# Sap30bp SAP30-binding protein, Mus musculus

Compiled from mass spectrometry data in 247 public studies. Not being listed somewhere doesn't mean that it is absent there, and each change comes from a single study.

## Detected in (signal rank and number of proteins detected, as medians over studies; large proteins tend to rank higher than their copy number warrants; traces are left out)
  hepatoma cells	#790 of 8600 (1 study)
  large intestine	#1400 of 7300 (1 study)
  small intestine	#1200 of 5200 (1 study)
  T cells	#1800 of 7400 (1 study)
  pluripotent stem cells	#1800 of 7000 (1 study)
  gonadal adipose tissue	#1800 of 6400 (1 study)
  lung adenocarcinoma cells	#1700 of 5500 (1 study)
  ovary	#2100 of 7900 (1 study)
  activated CD4+ T cells	#1600 of 4600 (2 studies, 1500 to 1700)
  Th17 cells	#1800 of 6000 (1 study)
  pancreatic cancer cells	#2000 of 7100 (1 study)
  neural stem cells	#1900 of 6200 (2 studies, 1400 to 2300)
  cancer-associated fibroblasts	#1900 of 5500 (1 study)
  CGR8 cells	#2000 of 6000 (1 study)
  B cells	#2100 of 6000 (3 studies, 1400 to 3500)
  muscle stem cells	#2200 of 5900 (2 studies, 2000 to 2400)
  CD8+ T cells	#2400 of 6700 (11 studies, middle half 2200 to 2600)
  spleen B cells	#2300 of 5900 (2 studies, 2100 to 2400)
  LLC cells	#2200 of 5500 (1 study)
  tenocytes	#2400 of 6200 (1 study)
  bone marrow pro/pre-B cells	#2000 of 4200 (1 study)
  mammary tumor cells	#1600 of 2700 (1 study)
  thymus	#2800 of 7900 (2 studies, 2700 to 2900)
  neuroblastoma tumor	#2900 of 8200 (2 studies, 2700 to 3000)
  small cell lung cancer cells	#2400 of 5700 (1 study)
  immortalized bone marrow-derived macrophages	#2500 of 5700 (2 studies, 2400 to 2500)
  podocytes	#2800 of 7400 (1 study)
  bone marrow	#2900 of 7600 (2 studies, 1300 to 4400)
  CD4+ T cells	#2800 of 7100 (7 studies, 2000 to 4200)
  natural killer cells	#2200 of 4600 (2 studies, 2000 to 2500)
  preCFU-E bone marrow progenitors	#2200 of 4400 (1 study)
  blastocyst	#2200 of 4400 (3 studies, 1200 to 2600)
  MII oocytes	#2400 of 5200 (2 studies, 2400 to 2500)
  spermatocytes	#2800 of 7000 (1 study)
  spinal cord stem cell cultures	#2400 of 4900 (1 study)
  retinal progenitor cells	#2400 of 4700 (1 study)
  cardiac outflow tract	#2700 of 6200 (1 study)
  embryonic stem cells	#2500 of 5000 (22 studies, middle half 1800 to 2900)
  lymph node T cells	#2900 of 7000 (1 study)
  late 2-cell embryo	#2600 of 5200 (2 studies, 2500 to 2600)
  preMegE bone marrow progenitors	#2300 of 4200 (1 study)
  activated B cells	#3100 of 7800 (2 studies, 2100 to 4100)
  Hepa 1-6 cells	#3100 of 7800 (1 study)
  intestine	#3100 of 7800 (2 studies, 2900 to 3400)
  spinal cord macrophages	#3300 of 8400 (1 study)
  spinal cord neural stem cells	#2600 of 5400 (1 study)
  somites	#3100 of 7500 (1 study)
  posterior presomitic mesoderm	#3100 of 7400 (1 study)
  hepatocytes	#3000 of 6600 (3 studies, 2100 to 3200)
  BMA3.1A7 cells	#2800 of 5500 (1 study)
  naive CD8+ T cells	#2500 of 4700 (2 studies, 1800 to 3300)
  blood progenitor cells	#3400 of 8300 (1 study)
  B16-F10 cells	#3200 of 7400 (1 study)
  anterior presomitic mesoderm	#3200 of 7500 (1 study)
  spermatogonia	#2900 of 5900 (2 studies, 2600 to 3200)
  spleen	#3400 of 8100 (7 studies, 1400 to 4500)
  C2C12 myotubes	#2800 of 5400 (2 studies, 1400 to 4100)
  J774A.1 cells	#2900 of 5900 (1 study)
  retina	#2900 of 5800 (5 studies, 1400 to 3300)
  mIMCD-3 cells	#2700 of 5100 (2 studies, 2300 to 3100)
  CLU177 cells	#2400 of 4100 (1 study)
  Ba/F3 cells	#2900 of 5700 (1 study)
  late 1-cell embryo	#2800 of 5200 (2 studies, 2700 to 2800)
  round spermatids	#3200 of 7000 (1 study)
  embryo	#2800 of 5400 (2 studies, 2400 to 3300)
  B16 cells	#2900 of 5600 (1 study)
  pancreatic cancer organoids	#2800 of 5100 (1 study)
  activated splenocytes	#2800 of 5000 (1 study)
  marginal zone B cells	#2800 of 4900 (1 study)
  splenic marginal zone B cells	#2800 of 4900 (1 study)
  iKras PDAC cells	#2800 of 5100 (1 study)
  C2C12 cells	#3100 of 6100 (2 studies, 3000 to 3200)
  RAW264.7 cells	#3100 of 6200 (1 study)
  heart	#2800 of 4900 (3 studies, 2000 to 4900)
  lineage-negative bone marrow cells	#2600 of 4000 (1 study)
  subcutaneous white adipose tissue	#3400 of 7100 (2 studies, 1800 to 5100)
  Pfa1 cells	#2600 of 4100 (1 study)
  forebrain excitatory neurons	#2800 of 4700 (1 study)
  embryo head	#3500 of 7400 (1 study)
  gastruloids	#2900 of 5000 (1 study)
  primary hepatocytes	#2900 of 4900 (2 studies, 2600 to 3300)
  blood myeloid cells	#3300 of 6000 (1 study)
  cytotoxic T cells	#3400 of 6600 (5 studies, 3400 to 3500)
  hematopoietic progenitor cells	#3400 of 6600 (1 study)
  microglia	#3400 of 6300 (7 studies, 1600 to 3800)
  Paneth cells (Mus musculus with Salmonella enterica)	#2900 of 4600 (1 study)
  embryonic cerebral cortex	#3300 of 6200 (2 studies, 2600 to 4100)
  inhibitory forebrain neurons	#2600 of 3800 (1 study)
  embryonic fibroblasts	#3500 of 6500 (15 studies, middle half 2700 to 3900)
  cerebellum	#3600 of 6900 (3 studies, 3400 to 4300)
  neural retina	#3400 of 6200 (2 studies, 3100 to 3800)
  NIH-3T3 cells	#3300 of 5700 (5 studies, 1900 to 3700)
  IMG microglial cells	#3900 of 7700 (2 studies, 3500 to 4300)
  kidney	#3700 of 7100 (6 studies, 1400 to 7000)
  Paneth cells	#3000 of 4600 (1 study)
  bone marrow inflammatory monocytes	#3600 of 6700 (1 study)
  ML-1 cells	#3800 of 7000 (1 study)
  colon epithelial cells	#3900 of 7300 (2 studies, 3800 to 4000)
  head	#3500 of 5800 (1 study)
  cortical neurons (Mus musculus with West Nile virus)	#3200 of 4800 (1 study)
  immortalized macrophages	#3300 of 4900 (1 study)
  MutuDC cells	#3800 of 6400 (1 study)
  cerebral cortex	#3800 of 6500 (2 studies, 3700 to 3900)
  skeletal muscle	#3800 of 6500 (3 studies, 2400 to 5400)
  pancreatic epithelial cells	#3500 of 5400 (1 study)
  BV-2 cells	#3700 of 6200 (3 studies, 1900 to 3700)
  MEF cells	#3400 of 5100 (1 study)
  pancreatic islets	#3700 of 5900 (1 study)
  glomeruli	#4700 of 9700 (1 study)
  MIN6 cells	#4400 of 8300 (1 study)
  γδT17 cells	#3700 of 6100 (1 study)
  bone marrow-derived macrophages	#3800 of 6300 (5 studies, 3200 to 4300)
  liver	#3800 of 6200 (16 studies, middle half 3000 to 4300)
  E0771 cells	#3700 of 6000 (1 study)
  primary myoblasts	#3700 of 6000 (1 study)
  colon	#4700 of 9400 (2 studies, 3500 to 5900)
  kidney glomerulus	#4500 of 8800 (1 study)
  cultured microglia	#4100 of 7000 (1 study)
  mast cells	#4000 of 6600 (1 study)
  lung	#4600 of 8800 (4 studies, 1800 to 4900)
  cortical neurons	#4100 of 6900 (3 studies, 1700 to 4400)
  colon epithelium (Mus musculus with Citrobacter rodentium)	#4000 of 6300 (1 study)
  testis	#4400 of 7800 (4 studies, 1500 to 5200)
  fibroblasts	#4000 of 6400 (2 studies, 3200 to 4800)
  Th2 cells	#4200 of 7200 (2 studies, 3500 to 5000)
  glomerulus	#4300 of 7200 (2 studies, 4100 to 4500)
  pancreas	#4500 of 7900 (1 study)
  Neuro-2a cells	#4400 of 7200 (2 studies, 4300 to 4600)
  LM3 cells	#4000 of 5800 (1 study)
  lung fibroblasts	#4400 of 7100 (1 study)
  forebrain	#4600 of 7600 (1 study)
  brain	#4600 of 7600 (3 studies, 2100 to 4900)
  stomach	#4600 of 7700 (3 studies, 1800 to 4700)
  liver sinusoidal endothelial cells	#4300 of 6500 (1 study)
  forearm bone	#4300 of 6400 (1 study)
  pelvis	#4200 of 6100 (1 study)
  femur	#4300 of 6200 (1 study)
  kidney tubules	#4500 of 6600 (1 study)
  prefrontal cortex	#4400 of 6400 (1 study)
  peritoneal macrophages	#4700 of 6800 (1 study)
  gonadal white adipocytes	#5000 of 7600 (1 study)
  brain endothelial cells	#5100 of 7200 (1 study)
  thoracic aorta	#5400 of 7900 (1 study)
  primary neurons	#5800 of 9200 (1 study)
  striatum	#5700 of 8800 (1 study)

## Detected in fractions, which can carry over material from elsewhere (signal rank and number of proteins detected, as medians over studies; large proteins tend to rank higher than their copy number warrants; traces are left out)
  embryonic stem cells, nucleus	#1200 of 6700 (1 study)
  liver, nucleus	#800 of 2800 (1 study)
  brain, nucleus	#900 of 3100 (1 study)
  embryonic stem cells, chromatin	#970 of 3200 (3 studies, 860 to 1200)
  liver, nuclear extract	#1800 of 6500 (1 study)
  kidney, nuclear extract	#2000 of 7200 (1 study)
  bone marrow, cytoplasm	#2300 of 8000 (1 study)

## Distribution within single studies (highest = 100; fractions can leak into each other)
  blastocyst 100, 8-cell embryo 43, morula 33, 4-cell embryo 31, down to late 1-cell embryo 22
  microglia 100, BV-2 cells 46, cultured microglia 20
  liver 100, kidney 96, small intestine 95, large intestine 92, down to skeletal muscle 40

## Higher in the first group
  LPS + IL-4 stimulation vs naive, in primary B cells from mouse lymph nodes, activated in culture: 1.7-fold (n=3)
  activated vs naive, in primary B cells from mouse lymph nodes: 1.8-fold (n=3)
  anti-IgM (40 h) vs naive, in B cells purified from lymph nodes of adult C57BL/6 mice: 1.7-fold (n=3)
  anti-IgM + anti-CD40 (40 h) vs naive, in B cells purified from lymph nodes of adult C57BL/6 mice: 1.6-fold (n=3)
  blastocyst vs full-grown oocyte, in blastocysts from C57BL/6J female x PWK/PhJ male mice, cultured in vitro from 8-cell embryos vs full-grown oocytes of C57BL/6J female mice: 3.1-fold (n=2)
  wild-type Citrobacter rodentium infection vs uninfected, in intestinal epithelial cells isolated from the colon of mice: 1.3-fold (n=2)
  IgE and IL-4 vs untreated, in cultured primary mouse mast cells: 1.5-fold (n=4)
  Pkp2 conditional knockout vs control, in right ventricle of mice: 1.7-fold (n=5)

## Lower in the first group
  Compound 27 Elovl1 inhibitor (5 days) vs vehicle, in cytoplasmic fraction of bone marrow cells from INR leukemic mice co-cultured with bone marrow endothelial cells: 1.5-fold (n=3)
  4 weeks vs 1 week of age, in brain of C57BL/6J mice: 1.6-fold (n=9)
  Elp3 knockout vs control, both with 50 nM rapamycin, in mouse EPP2 pancreatic cancer cells with doxycycline-induced Cas9: 1.6-fold (n=5)
  4 weeks vs 1 week of age, in kidney of C57BL/6J mice: 2.1-fold (n=10)
  32 °C vs 37 °C, both in 350 mOsm/l medium, in quiescent primary lung fibroblasts from mice, grown to confluence in culture: 1.3-fold (n=2)
  4F mini-oocytes (day 21) vs in vivo fully grown oocytes, in oocyte-like cells (mini-oocytes) induced in culture from mouse embryonic stem cells vs fully grown oocytes collected from ovaries of mice: 2.1-fold (n=3)

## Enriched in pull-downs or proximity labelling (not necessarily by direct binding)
  anti-RBM5 rabbit antibody pull-down vs no-antibody control, wild type, in brain tissue of wild-type and R6/2 Huntington's disease model mice, co-immunoprecipitation: quantified only in WT RBM5 rabbit Ab (n=4)
  Smarca5-FLAG pull-down vs untagged wild-type control pull-down, in anti-FLAG pull-downs from nuclear lysates of mouse embryonic stem cells: 3.3-fold (n=3)

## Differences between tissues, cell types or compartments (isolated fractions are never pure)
  lung vs liver, ZT7, in Mus musculus nuclear extract: 2.1-fold lower (n=3)
  nucleus vs cytosol, in mouse neural stem cells: 1.7-fold lower (n=4)

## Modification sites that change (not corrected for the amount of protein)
  S113 phosphorylation (Q02614): chronic insulin vs untreated, both insulin-stimulated, in mouse 3T3-L1 adipocytes differentiated in culture: 1.5-fold higher (n=4)
  S113 phosphorylation (Q02614): JAK2 V617F vs wild-type JAK2, both untreated, in mouse Ba/F3 pro-B cells expressing JAK2: 1.9-fold lower (n=4)
  S77 phosphorylation (Q02614): EPO vs untreated, wild-type JAK2, in mouse Ba/F3 pro-B cells expressing JAK2: 1.8-fold lower (n=4)
  S77 phosphorylation (Q02614): HBSS starvation (1 h) vs fed DMEM, in ULK1-re-expressing cells, in ULK1/ULK2 double knockout mouse embryonic fibroblasts: 1.9-fold higher (n=5)
  S77 phosphorylation (Q02614): 450 mOsm/l medium vs 350 mOsm/l control, both at 37 °C, in quiescent primary lung fibroblasts from mice, grown to confluence in culture: 1.6-fold lower (n=2)